## NCU05305 – DNA-directed RNA polymerases I, II, and III subunit RPABC1 in Neurospora crassa

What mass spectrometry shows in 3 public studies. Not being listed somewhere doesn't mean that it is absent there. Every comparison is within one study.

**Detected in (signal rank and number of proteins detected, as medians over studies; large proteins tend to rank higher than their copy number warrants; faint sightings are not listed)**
cultured cells — rank 1000 of 3200 (2 studies)
conidia — rank 1100 of 3600 (1 study)
mycelium — rank 1300 of 3600 (1 study)